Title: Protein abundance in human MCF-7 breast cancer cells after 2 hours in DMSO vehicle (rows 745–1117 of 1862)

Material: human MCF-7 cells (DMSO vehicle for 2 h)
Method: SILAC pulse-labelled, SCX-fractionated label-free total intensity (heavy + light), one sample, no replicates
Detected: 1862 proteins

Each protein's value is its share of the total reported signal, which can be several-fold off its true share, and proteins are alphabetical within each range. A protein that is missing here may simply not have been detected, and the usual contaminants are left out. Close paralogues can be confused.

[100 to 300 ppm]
AAMP, Angio-associated migratory cell protein
ACTL6A, Actin-like protein 6A
ADSL, Adenylosuccinate lyase
AIMP2, Aminoacyl tRNA synthase complex-interacting multifunctional protein 2
AKR7A2, Aflatoxin B1 aldehyde reductase member 2
ANP32E, Acidic leucine-rich nuclear phosphoprotein 32 family member E
ANXA11, Annexin A11
API5, Apoptosis inhibitor 5
BCCIP, BRCA2 and CDKN1A-interacting protein
BCLAF1, Bcl-2-associated transcription factor 1
BID, BH3-interacting domain death agonist
BTF3L4, Transcription factor BTF3 homolog 4
BZW1, eIF5-mimic protein 2
BZW2, eIF5-mimic protein 1
CAD, Multifunctional protein CAD
CLTB, Clathrin light chain B
CMPK1, UMP-CMP kinase
COPS4, COP9 signalosome complex subunit 4
CORO1C, Coronin-1C
COTL1, Coactosin-like protein
COX17, Cytochrome c oxidase copper chaperone
CUTA, Protein CutA
DAZAP1, DAZ-associated protein 1
DCXR, L-xylulose reductase
DDX42, ATP-dependent RNA helicase DDX42
DECR1, 2,4-dienoyl-CoA reductase [(3E)-enoyl-CoA-producing], mitochondrial
DEK, Protein DEK
DNPH1, 5-hydroxymethyl-dUMP N-hydrolase
ECPAS, Proteasome adapter and scaffold protein ECM29
EDC4, Enhancer of mRNA-decapping protein 4
EFTUD2, 116 kDa U5 small nuclear ribonucleoprotein component
EIF2S2, Eukaryotic translation initiation factor 2 subunit 2
EIF3K, Eukaryotic translation initiation factor 3 subunit K
EIF5B, Eukaryotic translation initiation factor 5B
ELAVL1, ELAV-like protein 1
ENOPH1, Enolase-phosphatase E1
EPCAM, Epithelial cell adhesion molecule
FAH, Fumarylacetoacetase
FAU, Ubiquitin-like FUBI-ribosomal protein eS30 fusion protein
FH, Fumarate hydratase, mitochondrial
FLYWCH2, FLYWCH family member 2
FUBP3, Far upstream element-binding protein 3
GIPC1, PDZ domain-containing protein GIPC1
GNB2, Guanine nucleotide-binding protein G(I)/G(S)/G(T) subunit beta-2
GNPNAT1, Glucosamine 6-phosphate N-acetyltransferase
GPX4, Phospholipid hydroperoxide glutathione peroxidase GPX4
GSS, Glutathione synthetase
HDAC1, Histone deacetylase 1
HMGN1, Non-histone chromosomal protein HMG-14
LIN7C/LIN7A, Protein lin-7 homolog C
LMNB2, Lamin-B2
LSM4, U6 snRNA-associated Sm-like protein LSm4
MACROH2A1, Core histone macro-H2A.1
MARCKSL1, MARCKS-related protein
MYH14, Myosin-14
NAA50, N-alpha-acetyltransferase 50
NAPG, Gamma-soluble NSF attachment protein
NDUFS1, NADH-ubiquinone oxidoreductase 75 kDa subunit, mitochondrial
NOLC1, Nucleolar and coiled-body phosphoprotein 1
NPM3, Nucleoplasmin-3
NTMT1, N-terminal Xaa-Pro-Lys N-methyltransferase 1
PAIP1, Polyadenylate-binding protein-interacting protein 1
PAPSS2, Bifunctional 3'-phosphoadenosine 5'-phosphosulfate synthase 2
PDAP1, 28 kDa heat- and acid-stable phosphoprotein
PDCD6, Programmed cell death protein 6
PDCD6IP, Programmed cell death 6-interacting protein
PEA15, Astrocytic phosphoprotein PEA-15
PELP1, Proline-, glutamic acid- and leucine-rich protein 1
PPDPF, Pancreatic progenitor cell differentiation and proliferation factor
PPME1, Protein phosphatase methylesterase 1
PRKAR1A, cAMP-dependent protein kinase type I-alpha regulatory subunit
PSMD12, 26S proteasome non-ATPase regulatory subunit 12
PSMD14, 26S proteasome non-ATPase regulatory subunit 14
PSMD7, 26S proteasome non-ATPase regulatory subunit 7
RAB2A, Ras-related protein Rab-2A
RALY, RNA-binding protein Raly
RBM14, RNA-binding protein 14
RBM25, RNA-binding protein 25
RCC1, Regulator of chromosome condensation
S100P, Protein S100-P
SERPINB1, Leukocyte elastase inhibitor
SLC1A5, Neutral amino acid transporter B(0)
SMC1A, Structural maintenance of chromosomes protein 1A
SNRPC, U1 small nuclear ribonucleoprotein C
SNRPF, Small nuclear ribonucleoprotein F
SNX5, Sorting nexin-5
SRP72, Signal recognition particle subunit SRP72
SRP9, Signal recognition particle 9 kDa protein
SRSF5, Serine/arginine-rich splicing factor 5
SSRP1, FACT complex subunit SSRP1
STRAP, Serine-threonine kinase receptor-associated protein
STUB1, E3 ubiquitin-protein ligase CHIP
TATDN1, Deoxyribonuclease TATDN1
TCEA1, Transcription elongation factor A protein 1
TFG, Protein TFG
TMOD3, Tropomodulin-3
TNPO1, Transportin-1
TPD52L1, Tumor protein D53
TPK1, Thiamine pyrophosphokinase 1
TPR, Nucleoprotein TPR
TRIM33, E3 ubiquitin-protein ligase TRIM33
TSN, Translin
TTLL12, Tubulin--tyrosine ligase-like protein 12
TUBB3, Tubulin beta-3 chain
TXNRD1, Thioredoxin reductase 1, cytoplasmic
TYMS, Thymidylate synthase
UBA5, Ubiquitin-like modifier-activating enzyme 5
UBE2M, NEDD8-conjugating enzyme Ubc12
UBXN1, UBX domain-containing protein 1
UFL1, E3 UFM1-protein ligase 1
VASP, Vasodilator-stimulated phosphoprotein
VDAC2, Non-selective voltage-gated ion channel VDAC2
VPS26A, Vacuolar protein sorting-associated protein 26A
WDR5, WD repeat-containing protein 5

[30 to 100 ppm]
ABI1, Abl interactor 1
ACADVL, Very long-chain specific acyl-CoA dehydrogenase, mitochondrial
ACAT1, Acetyl-CoA acetyltransferase, mitochondrial
ACO1, Cytoplasmic aconitate hydratase
ACP1, Low molecular weight phosphotyrosine protein phosphatase
ADAR, Double-stranded RNA-specific adenosine deaminase
AGA, N(4)-(beta-N-acetylglucosaminyl)-L-asparaginase
AK1, Adenylate kinase isoenzyme 1
AK2, Adenylate kinase 2, mitochondrial
AKAP8, A-kinase anchor protein 8
AP2B1, AP-2 complex subunit beta
APMAP, Adipocyte plasma membrane-associated protein
ARFGAP1, ADP-ribosylation factor GTPase-activating protein 1
ARFGAP2, ADP-ribosylation factor GTPase-activating protein 2
ATP6V1C1, V-type proton ATPase subunit C 1
ATXN10, Ataxin-10
BCAS2, Pre-mRNA-splicing factor SPF27
BLMH, Bleomycin hydrolase
BPNT1, 3'(2'),5'-bisphosphate nucleotidase 1
CALU, Calumenin
CAPN2, Calpain-2 catalytic subunit
CAPNS1, Calpain small subunit 1
CAPRIN1, Caprin-1
CAST, Calpastatin
CBFB, Core-binding factor subunit beta
CBR3, Carbonyl reductase [NADPH] 3
CBX5, Chromobox protein homolog 5
CD59, CD59 glycoprotein
CDC5L, Cell division cycle 5-like protein
CDK5RAP3, CDK5 regulatory subunit-associated protein 3
CELF1, CUGBP Elav-like family member 1
CENPT, Centromere protein T
CHD4, Chromodomain-helicase-DNA-binding protein 4
CHMP4B, Charged multivesicular body protein 4b
CHORDC1, Cysteine and histidine-rich domain-containing protein 1
CKMT1A, Creatine kinase U-type, mitochondrial
CLINT1, Clathrin interactor 1
CLNS1A, Methylosome subunit pICln
COMMD9, COMM domain-containing protein 9
COPS3, COP9 signalosome complex subunit 3
COPS6, COP9 signalosome complex subunit 6
COPS7A, COP9 signalosome complex subunit 7a
CRIP2, Cysteine-rich protein 2
CRKL, Crk-like protein
CSNK2A1, Casein kinase II subunit alpha
CTBP1, C-terminal-binding protein 1
CTBP2, C-terminal-binding protein 2
CTSA, Lysosomal protective protein
CTSB, Cathepsin B
CYCS, Cytochrome c
DCAF7, DDB1- and CUL4-associated factor 7
DCPS, m7GpppX diphosphatase
DCTN1, Dynactin subunit 1
DDX19A, ATP-dependent RNA helicase DDX19A
DDX27, Probable ATP-dependent RNA helicase DDX27
DENR, Density-regulated protein
DLD, Dihydrolipoyl dehydrogenase, mitochondrial
DLST, Dihydrolipoyllysine-residue succinyltransferase component of 2-oxoglutarate dehydrogenase complex, mitochondrial
DNM2, Dynamin-2
DPYSL2, Dihydropyrimidinase-related protein 2
DYNC1I2, Cytoplasmic dynein 1 intermediate chain 2
EIF2AK2, Interferon-induced, double-stranded RNA-activated protein kinase
EIF3D, Eukaryotic translation initiation factor 3 subunit D
EIF3H, Eukaryotic translation initiation factor 3 subunit H
EIF4E, Eukaryotic translation initiation factor 4E
EIF4G2, Eukaryotic translation initiation factor 4 gamma 2
EMG1, Ribosomal RNA small subunit methyltransferase NEP1
FADD, FAS-associated death domain protein
FAHD2A/FAHD2B, Oxaloacetate tautomerase FAHD2A, mitochondrial
FAM120A, Constitutive coactivator of PPAR-gamma-like protein 1
FAM98B, Protein FAM98B
FTSJ3, pre-rRNA 2'-O-ribose RNA methyltransferase FTSJ3
GALK1, Galactokinase
GAPVD1, GTPase-activating protein and VPS9 domain-containing protein 1
GAR1, H/ACA ribonucleoprotein complex subunit 1
GBE1, 1,4-alpha-glucan-branching enzyme
GLG1, Golgi apparatus protein 1
GMDS, GDP-mannose 4,6 dehydratase
GOLPH3, Golgi phosphoprotein 3
GON7, EKC/KEOPS complex subunit GON7
GORASP2, Golgi reassembly-stacking protein 2
GYG1, Glycogenin-1
H1-0, Histone H1.0
HADHB, Trifunctional enzyme subunit beta, mitochondrial
HAGH, Hydroxyacylglutathione hydrolase, mitochondrial
HCFC1, Host cell factor 1
HDDC2, 5'-deoxynucleotidase HDDC2
HEXB, Beta-hexosaminidase subunit beta
HLA-A/HLA-C, HLA class I histocompatibility antigen, A alpha chain
HMBS, Porphobilinogen deaminase
HMGN2, Non-histone chromosomal protein HMG-17
HNRNPUL2, Heterogeneous nuclear ribonucleoprotein U-like protein 2
HP1BP3, Heterochromatin protein 1-binding protein 3
HSBP1, Heat shock factor-binding protein 1
HUWE1, E3 ubiquitin-protein ligase HUWE1
IDE, Insulin-degrading enzyme
IDH3A, Isocitrate dehydrogenase [NAD] subunit alpha, mitochondrial
JPT1, Jupiter microtubule associated homolog 1
JUP, Junction plakoglobin
KIF5B, Kinesin-1 heavy chain
KPNA4, Importin subunit alpha-3
KPNA6/KPNA5, Importin subunit alpha-7
LAD1, Ladinin-1
LAMP2, Lysosome-associated membrane glycoprotein 2
LANCL1, Glutathione S-transferase LANCL1
LASP1, LIM and SH3 domain protein 1
LLGL2, LLGL scribble cell polarity complex component 2
LMAN2, Vesicular integral-membrane protein VIP36
LRRC59, Leucine-rich repeat-containing protein 59
LRRFIP1, Leucine-rich repeat flightless-interacting protein 1
LSM8, U6 snRNA-associated Sm-like protein LSm8
LTA4H, Leukotriene A-4 hydrolase
LYPLA1, Acyl-protein thioesterase 1
MACROD1, ADP-ribose glycohydrolase MACROD1
MAP7, Ensconsin
MAPK1, Mitogen-activated protein kinase 1
MAPK14, Mitogen-activated protein kinase 14
MARS1, Methionine--tRNA ligase, cytoplasmic
MB, Myoglobin
ME1, NADP-dependent malic enzyme
METAP1, Methionine aminopeptidase 1
METAP2, Methionine aminopeptidase 2
METTL1, tRNA (guanine-N(7)-)-methyltransferase
MGMT, Methylated-DNA--protein-cysteine methyltransferase
MPST, 3-mercaptopyruvate sulfurtransferase
MRPL44, Large ribosomal subunit protein mL44
MSH6, DNA mismatch repair protein Msh6
MSI2, RNA-binding protein Musashi homolog 2
MYCBP, c-Myc-binding protein
MYL12B/MYL12A/MYL9, Myosin regulatory light chain 12B
NAA15, N-alpha-acetyltransferase 15, NatA auxiliary subunit
NAGK, N-acetyl-D-glucosamine kinase
NAMPT, Nicotinamide phosphoribosyltransferase
NAPA, Alpha-soluble NSF attachment protein
NCBP1, Nuclear cap-binding protein subunit 1
NDUFAB1, Acyl carrier protein, mitochondrial
NENF, Neudesin
NHERF2, Na(+)/H(+) exchange regulatory cofactor NHE-RF2
NIBAN1, Protein Niban 1
NIBAN2, Protein Niban 2
NRAS, GTPase NRas
NRDC, Nardilysin
NSF, Vesicle-fusing ATPase
NSFL1C, NSFL1 cofactor p47
NT5C2, Cytosolic purine 5'-nucleotidase
NUBP2, Cytosolic Fe-S cluster assembly factor NUBP2
NUCKS1, Nuclear ubiquitous casein and cyclin-dependent kinase substrate 1
NUDCD2, NudC domain-containing protein 2
OGFR, Opioid growth factor receptor
OXCT1, Succinyl-CoA:3-ketoacid coenzyme A transferase 1, mitochondrial
PABPC4, Polyadenylate-binding protein 4
PAPSS1, Bifunctional 3'-phosphoadenosine 5'-phosphosulfate synthase 1
PCNP, PEST proteolytic signal-containing nuclear protein
PDHB, Pyruvate dehydrogenase E1 component subunit beta, mitochondrial
PES1, Pescadillo homolog
PGLS, 6-phosphogluconolactonase
PGM3, Phosphoacetylglucosamine mutase
PGP, Glycerol-3-phosphate phosphatase
PHF5A, PHD finger-like domain-containing protein 5A
PICALM, Phosphatidylinositol-binding clathrin assembly protein
PIN1, Peptidyl-prolyl cis-trans isomerase NIMA-interacting 1
PIP4K2C, Phosphatidylinositol 5-phosphate 4-kinase type-2 gamma
PPA2, Inorganic pyrophosphatase 2, mitochondrial
PPIH, Peptidyl-prolyl cis-trans isomerase H
PPIL3, Peptidyl-prolyl cis-trans isomerase-like 3
PPP1R14B, Protein phosphatase 1 regulatory subunit 14B
PPP1R7, Protein phosphatase 1 regulatory subunit 7
PPP5C, Serine/threonine-protein phosphatase 5
PRDX3, Thioredoxin-dependent peroxide reductase, mitochondrial
PSMD5, 26S proteasome non-ATPase regulatory subunit 5
PSMD9, 26S proteasome non-ATPase regulatory subunit 9
PSME3, Proteasome activator complex subunit 3
PSMG1, Proteasome assembly chaperone 1
PSMG3, Proteasome assembly chaperone 3
PTP4A2/PTP4A1, Protein tyrosine phosphatase type IVA 2
PTRHD1, Putative peptidyl-tRNA hydrolase PTRHD1
PYCARD, Apoptosis-associated speck-like protein containing a CARD
PYCR3, Pyrroline-5-carboxylate reductase 3
PYM1, Partner of Y14 and mago
QARS1, Glutamine--tRNA ligase
RAB11B/RAB11A, Ras-related protein Rab-11B
RAB6A/RAB6B, Ras-related protein Rab-6A
RABIF, Guanine nucleotide exchange factor MSS4
RBM12, RNA-binding protein 12
RBM4/RBM4B, RNA-binding protein 4
RBM8A, RNA-binding protein 8A
RBX1, E3 ubiquitin-protein ligase RBX1
RCN1, Reticulocalbin-1
RCN2, Reticulocalbin-2
RHOA, Transforming protein RhoA
RPA1, Replication protein A 70 kDa DNA-binding subunit
RPA2, Replication protein A 32 kDa subunit
RPL35A, Large ribosomal subunit protein eL33
RPS29, Small ribosomal subunit protein uS14
SAFB, Scaffold attachment factor B1
SAR1B, Small COPII coat GTPase SAR1B
SCOC, Short coiled-coil protein
SCRN1, Secernin-1
SDHA, Succinate dehydrogenase [ubiquinone] flavoprotein subunit, mitochondrial
SEC16A, Protein transport protein Sec16A
SEC22B, Vesicle-trafficking protein SEC22b
SEC24C, Protein transport protein Sec24C
SEC24D, Protein transport protein Sec24D
SEPTIN8, Septin-8
SETD7, Histone-lysine N-methyltransferase SETD7
SF1, Splicing factor 1
SF3A3, Splicing factor 3A subunit 3
SF3B4, Splicing factor 3B subunit 4
SHMT1, Serine hydroxymethyltransferase, cytosolic
SHTN1, Shootin-1
SKIC8, Superkiller complex protein 8
SLK, STE20-like serine/threonine-protein kinase
SMAP, Small acidic protein
SMARCA4, SWI/SNF-related matrix-associated actin-dependent regulator of chromatin subfamily A member 4
SMC2, Structural maintenance of chromosomes protein 2
SMC3, Structural maintenance of chromosomes protein 3
SNRPB2, U2 small nuclear ribonucleoprotein B''
SNU13, NHP2-like protein 1
SOD2, Superoxide dismutase [Mn], mitochondrial
SRI, Sorcin
SRP68, Signal recognition particle subunit SRP68
SRRT, Serrate RNA effector molecule homolog
SRSF11, Serine/arginine-rich splicing factor 11
STAT1, Signal transducer and activator of transcription 1-alpha/beta
STAU1, Double-stranded RNA-binding protein Staufen homolog 1
STK26/STK25, Serine/threonine-protein kinase 26
STT3A, Dolichyl-diphosphooligosaccharide--protein glycosyltransferase subunit STT3A
SUGT1, Protein SGT1 homolog
SURF4, Surfeit locus protein 4
TACO1, Translational activator of cytochrome c oxidase 1
TAF15, TATA-binding protein-associated factor 2N
TERF2IP, Telomeric repeat-binding factor 2-interacting protein 1
TFRC, Transferrin receptor protein 1
THRAP3, Thyroid hormone receptor-associated protein 3
TIPRL, TIP41-like protein
TKFC, Triokinase/FMN cyclase
TMED10, Transmembrane emp24 domain-containing protein 10
TMED2, Transmembrane emp24 domain-containing protein 2
TMEM263, Transmembrane protein 263
TOM1, Target of Myb1 membrane trafficking protein
TOP1, DNA topoisomerase 1
TOP2B, DNA topoisomerase 2-beta
TRA2A, Transformer-2 protein homolog alpha
TSNAX, Translin-associated protein X
TUBB4A, Tubulin beta-4A chain
TWF2, Twinfilin-2
UBE2K, Ubiquitin-conjugating enzyme E2 K
UBE2V2, Ubiquitin-conjugating enzyme E2 variant 2
UCHL3, Ubiquitin carboxyl-terminal hydrolase isozyme L3
UCHL5, Ubiquitin carboxyl-terminal hydrolase isozyme L5
UFD1, Ubiquitin recognition factor in ER-associated degradation protein 1
UMPS, Uridine 5'-monophosphate synthase
VDAC1, Non-selective voltage-gated ion channel VDAC1
VPS29, Vacuolar protein sorting-associated protein 29
XPOT, Exportin-T
XRN2, 5'-3' exoribonuclease 2
YBX3, Y-box-binding protein 3
YTHDF2, YTH domain-containing family protein 2
ZC3HAV1, Zinc finger CCCH-type antiviral protein 1